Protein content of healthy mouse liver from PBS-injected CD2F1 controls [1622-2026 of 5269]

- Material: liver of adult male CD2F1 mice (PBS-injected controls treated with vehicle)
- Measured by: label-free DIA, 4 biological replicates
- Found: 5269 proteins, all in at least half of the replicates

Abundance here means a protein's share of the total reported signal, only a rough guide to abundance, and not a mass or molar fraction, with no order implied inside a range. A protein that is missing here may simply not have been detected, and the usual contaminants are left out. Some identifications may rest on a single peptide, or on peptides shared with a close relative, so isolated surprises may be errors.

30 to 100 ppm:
- Abhd11 [Q8K4F5]
- Acot1 [O55137]
- Actn1 [Q7TPR4]
- Ada [P03958]
- Adck5 [Q80V03]
- Add1 [Q9QYC0]
- Adsl [P54822]
- Adss2 [P46664]
- Afdn [Q9QZQ1]
- Afg3l1 [Q920A7]
- Agk [Q9ESW4]
- Akap1 [O08715]
- Akr1b8 [P45377]
- Alcam [Q61490]
- Aldh16a1 [Q571I9]
- Alg5 [Q9DB25]
- Alyref [O08583]
- Ap1g1 [P22892]
- Api5 [O35841]
- Arf4 [P61750]
- Arfgap2 [Q99K28]
- Arfgef2 [A2A5R2]
- Ark2n [Q8BH50]
- Arl6ip1 [Q9JKW0]
- Arpc1a [Q9R0Q6]
- As3mt [Q91WU5]
- Asgr2 [P24721]
- Asrgl1 [Q8C0M9]
- Atg7 [Q9D906]
- Atp6v1b2 [P62814]
- Atp6v1h [Q8BVE3]
- B4galnt1 [Q09200]
- Baz1b [Q9Z277]
- Bcas2 [Q9D287]
- Blvra [Q9CY64]
- Bnip1 [Q6QD59]
- Bola1 [Q9D8S9]
- Bpgm [P15327]
- Bri3bp [Q8BXV2]
- Bub3 [Q9WVA3]
- Bzw1 [Q9CQC6]
- C5 [P06684]
- C8a [Q8K182]
- Ca8 [P28651]
- Capn2 [O08529]
- Cars1 [Q9ER72]
- Cast [P51125]
- Cbr3 [Q8K354]
- Ccdc51 [Q3URS9]
- Cd2ap [Q9JLQ0]
- Cd47 [Q61735]
- Cdh1 [P09803]
- Cdh2 [P15116]
- Cdv3 [Q4VAA2]
- Celf1 [P28659]
- Cfb [P04186]
- Cfi [Q61129]
- Cfl2 [P45591]
- Chac2 [Q9CQG1]
- Chp1 [P61022]
- Ckb [Q04447]
- Cldn3 [Q9Z0G9]
- Clpb [Q60649]
- Cmc1 [Q9CPZ8]
- Coa3 [Q9D2R6]
- Cobll1 [Q3UMF0]
- Col18a1 [P39061]
- Comtd1 [Q8BIG7]
- Coq5 [Q9CXI0]
- Coq6 [Q8R1S0]
- Cpn2 [Q9DBB9]
- Cpped1 [Q8BFS6]
- Cpq [Q9WVJ3]
- Cpsf1 [Q9EPU4]
- Cpsf6 [Q6NVF9]
- Crbn [Q8C7D2]
- Crk [Q64010]
- Crkl [P47941]
- Csde1 [Q91W50]
- Csk [P41241]
- Csnk1a1 [Q8BK63]
- Csnk1d [Q9DC28]
- Csnk2a2 [O54833]
- Csnk2b [P67871]
- Ctsf [Q9R013]
- Cul1 [Q9WTX6]
- Cwf19l1 [Q8CI33]
- Cxadr [P97792]
- Cyp2c39 [P56656]
- Cyp3a13 [Q64464]
- Cyp4b1 [Q64462]
- Cyp7a1 [Q64505]
- D8Ertd738e [Q8R1F0]
- Dazap1 [Q9JII5]
- Dbnl [Q62418]
- Ddah2 [Q99LD8]
- Ddrgk1 [Q80WW9]
- Ddx19a [Q61655]
- Ddx46 [Q569Z5]
- Dek [Q7TNV0]
- Denr [Q9CQJ6]
- Derl2 [Q8BNI4]
- Dnm2 [P39054]
- Dpm1 [O70152]
- Drg1 [P32233]
- Dusp3 [Q9D7X3]
- Dync1li1 [Q8R1Q8]
- Ebna1bp2 [Q9D903]
- Eefsec [Q9JHW4]
- Efhd2 [Q9D8Y0]
- Eftud2 [O08810]
- Eif3e [P60229]
- Eif3h [Q91WK2]
- Eif3l [Q8QZY1]
- Eln [P54320]
- Eloc [P83940]
- Elovl2 [Q9JLJ4]
- Emc10 [Q3TAS6]
- Emc2 [Q9CRD2]
- Emc3 [Q99KI3]
- Emc4 [Q9CZX9]
- Emc7 [Q9EP72]
- Entpd1 [P55772]
- Erlin2 [Q8BFZ9]
- Esam [Q925F2]
- Eva1a [Q91WM6]
- Fabp4 [P04117]
- Fam114a2 [Q8VE88]
- Fam135a [Q6NS59]
- Fam50a [Q9WV03]
- Fbn2 [Q61555]
- Fcgr2 [P08101]
- Fkbp15 [Q6P9Q6]
- Flna [Q8BTM8]
- Folr2 [Q05685]
- Fpgs [P48760]
- Fubp1 [Q91WJ8]
- Ganc [Q8BVW0]
- Gapvd1 [Q6PAR5]
- Gar1 [Q9CY66]
- Gba1 [P17439]
- Glyr1 [Q922P9]
- Gm2a [Q60648]
- Gna11 [P21278]
- Gnai2 [P08752]
- Gnai3 [Q9DC51]
- Gnb1 [P62874]
- Gps1 [Q99LD4]
- Grn [P28798]
- Gsn [P13020]
- Gspt1 [Q8R050]
- H1-2 [P15864]
- Hcfc1 [Q61191]
- Hdhd2 [Q3UGR5]
- Herc4 [Q6PAV2]
- Hip1r [Q9JKY5]
- Hmgn2 [P09602]
- Hmgn5 [Q9JL35]
- Hnmt [Q91VF2]
- Hnrnph2 [P70333]
- Hnrnpul2 [Q00PI9]
- Hp1bp3 [Q3TEA8]
- Hsd17b7 [O88736]
- Htatip2 [Q9Z2G9]
- Iars2 [Q8BIJ6]
- Iba57 [Q8CAK1]
- Ier3ip1 [Q9CR20]
- Igfbp4 [P47879]
- Ipo7 [Q9EPL8]
- Iqgap1 [Q9JKF1]
- Irf3 [P70671]
- Irgm1 [Q60766]
- Iscu [Q9D7P6]
- Isg15 [Q64339]
- Itfg1 [Q99KW9]
- Itga5 [P11688]
- Ivns1abp [Q920Q8]
- Jup [Q02257]
- Khdrbs1 [Q60749]
- Kif5b [Q61768]
- Kpnb1 [P70168]
- Lamp1 [P11438]
- Larp4 [Q8BWW4]
- Larp4b [Q6A0A2]
- Ldah [Q8BVA5]
- Lgals3bp [Q07797]
- Lmf1 [Q3U3R4]
- Lpp [Q8BFW7]
- Lsm3 [P62311]
- Lss [Q8BLN5]
- M6pr [P24668]
- Man2b1 [O09159]
- Map4 [P27546]
- Mapk1 [P63085]
- Mapre1 [Q61166]
- Mat2a [Q3THS6]
- Mat2b [Q99LB6]
- Mbl1 [P39039]
- Mbl2 [P41317]
- Mdp1 [Q9D967]
- Memo1 [Q91VH6]
- Mia2 [Q91ZV0]
- Mien1 [Q9CQ86]
- Mix23 [Q8R3Q6]
- Mocs3 [A2BDX3]
- Mpc1 [P63030]
- Mpp1 [P70290]
- Mri1 [Q9CQT1]
- Mrpl15 [Q9CPR5]
- Mrpl49 [Q9CQ40]
- Mrpl54 [Q9CPW3]
- Mrpl58 [Q8R035]
- Mrps23 [Q8VE22]
- Mrps27 [Q8BK72]
- Mrps28 [Q9CY16]
- Mrps9 [Q9D7N3]
- Msmo1 [Q9CRA4]
- Msn [P26041]
- Mt-Cyb [P00158]
- Mta2 [Q9R190]
- Mtnd5 [P03921]
- Mybbp1a [Q7TPV4]
- Myh10 [Q61879]
- Myo6 [Q64331]
- Naa15 [Q80UM3]
- Nags [Q8R4H7]
- Napa [Q9DB05]
- Nat2 [P50295]
- Nat8 [Q9JIY7]
- Nat8f7/Nat8f3 [E0CYR6]
- Nckap1 [P28660]
- Ndufaf2 [Q59J78]
- Nectin2 [P32507]
- Nedd4 [P46935]
- Nfs1 [Q9Z1J3]
- Nfu1 [Q9QZ23]
- Nifk [Q91VE6]
- Nmi [O35309]
- Nol9 [Q3TZX8]
- Nono [Q99K48]
- Nop58 [Q6DFW4]
- Npepps [Q11011]
- Nubp1 [Q9R060]
- Nubpl [Q9CWD8]
- Nucb1 [Q02819]
- Nucks1 [Q80XU3]
- Nudt5 [Q9JKX6]
- Numb [Q9QZS3]
- Nutf2 [P61971]
- Osbp [Q3B7Z2]
- Pabpn1 [Q8CCS6]
- Pacsin2 [Q9WVE8]
- Pafah1b1 [P63005]
- Pak2 [Q8CIN4]
- Palmd [Q9JHU2]
- Pcbd2 [Q9CZL5]
- Pdap1 [Q3UHX2]
- Pdcd5 [P56812]
- Pdcd6 [P12815]
- Pdcl [Q9DBX2]
- Pelo [Q80X73]
- Pex14 [Q9R0A0]
- Pex16 [Q91XC9]
- Pex5 [O09012]
- Pex6 [Q99LC9]
- Pgm2 [Q7TSV4]
- Pgm3 [Q9CYR6]
- Pgrmc2 [Q80UU9]
- Phyhd1 [Q9DB26]
- Picalm [Q7M6Y3]
- Pitpnb [P53811]
- Pla2g12b [Q99P27]
- Plpp3 [Q99JY8]
- Pmvk [Q9D1G2]
- Ppp1r8 [Q8R3G1]
- Ppp2ca [P63330]
- Prelp [Q9JK53]
- Prkar2a [P12367]
- Prpf8 [Q99PV0]
- Prpsap1 [Q9D0M1]
- Psme4 [Q5SSW2]
- Ptges2 [Q8BWM0]
- Ptma [P26350]
- Ptpn6 [P29351]
- Ptrh2 [Q8R2Y8]
- Pycr3 [Q9DCC4]
- Q8VE95, UPF0598 protein C8orf82 homolog
- Q8WUR0, Protein C19orf12 homolog
- Q91Z58, Uncharacterized protein C6orf132 homolog
- Rab2a [P53994]
- Rab5a [Q9CQD1]
- Rabggta [Q9JHK4]
- Ranbp1 [P34022]
- Rap1b [Q99JI6]
- Rbbp9 [O88851]
- Rbm14 [Q8C2Q3]
- Rbm47 [Q91WT8]
- Rbm8a [Q9CWZ3]
- Rbp4 [Q00724]
- Rer1 [Q9CQU3]
- Rhot2 [Q8JZN7]
- Rnmt [Q9D0L8]
- Rprd1b [Q9CSU0]
- Rsl1d1 [Q8BVY0]
- Rtn3 [Q9ES97]
- Rtn4 [Q99P72]
- Ruvbl2 [Q9WTM5]
- Sar1a [P36536]
- Scfd1 [Q8BRF7]
- Scpep1 [Q920A5]
- Sdf2l1 [Q9ESP1]
- Sdhd [Q9CXV1]
- Sec13 [Q9D1M0]
- Sec16a [E9QAT4]
- Sec22b [O08547]
- Selenoo [Q9DBC0]
- Sephs1 [Q8BH69]
- Sepsecs [Q6P6M7]
- Serpina1d [Q00897]
- Serpinf2 [Q61247]
- Sf1 [Q64213]
- Sf3b1 [Q99NB9]
- Sf3b3 [Q921M3]
- Sh3bgrl2 [Q8BG73]
- Sigmar1 [O55242]
- Slc25a45 [Q8CFJ7]
- Slc30a1 [Q60738]
- Slc67a1 [Q78KK3]
- Smim20 [D3Z7Q2]
- Snrnp200 [Q6P4T2]
- Snrpa1 [P57784]
- Snrpd2 [P62317]
- Snrpd3 [P62320]
- Sntb1 [Q99L88]
- Snx5 [Q9D8U8]
- Snx9 [Q91VH2]
- Sorbs2 [Q3UTJ2]
- Spryd4 [Q91WK1]
- Spta1 [P08032]
- Srp14 [P16254]
- Srp68 [Q8BMA6]
- Srp9 [P49962]
- Srrm2 [Q8BTI8]
- Ssbp1 [Q9CYR0]
- Stx12 [Q9ER00]
- Sub1 [P11031]
- Sult1b1 [Q9QWG7]
- Syt5 [Q9R0N5]
- Tap2 [P36371]
- Tax1bp3 [Q9DBG9]
- Tbc1d15 [Q9CXF4]
- Tdo2 [P48776]
- Tfrc [Q62351]
- Thbs1 [P35441]
- Them4 [Q3UUI3]
- Timm10 [P62073]
- Timm9 [Q9WV98]
- Tjp3 [Q9QXY1]
- Tln2 [Q71LX4]
- Tm9sf3 [Q9ET30]
- Tm9sf4 [Q8BH24]
- Tmbim6 [Q9D2C7]
- Tmco1 [Q921L3]
- Tmed2 [Q9R0Q3]
- Tmem214 [Q8BM55]
- Tmem33 [Q9CR67]
- Tmx1 [Q8VBT0]
- Tmx2 [Q9D710]
- Tnks1bp1 [P58871]
- Tnpo1 [Q8BFY9]
- Tomm22 [Q9CPQ3]
- Tomm40 [Q9QYA2]
- Tor1aip1 [Q921T2]
- Tor1aip2 [Q8BYU6]
- Tpd52l2 [Q9CYZ2]
- Tpk1 [Q9R0M5]
- Tpm4 [Q6IRU2]
- Tpp1 [O89023]
- Trappc3 [O55013]
- Tsen2 [Q6P7W5]
- Tsn [Q62348]
- Tubb1 [A2AQ07]
- Tymp [Q99N42]
- Ube2i [P63280]
- Ube2o [Q6ZPJ3]
- Ube3a [O08759]
- Ubfd1 [Q78JW9]
- Ubr4 [A2AN08]
- Ubxn4 [Q8VCH8]
- Uchl3 [Q9JKB1]
- Ufsp2 [Q99K23]
- Umps [P13439]
- Usp10 [P52479]
- Usp8 [Q80U87]
- Usp9x [P70398]
- Vat1 [Q62465]
- Vkorc1l1 [Q6TEK5]
- Vps29 [Q9QZ88]
- Vps36 [Q91XD6]
- Wdr13 [Q91V09]
- Xrcc6 [P23475]
- Xrn2 [Q9DBR1]
- Yars2 [Q8BYL4]
- Yif1b [Q9CX30]
- Yme1l1 [O88967]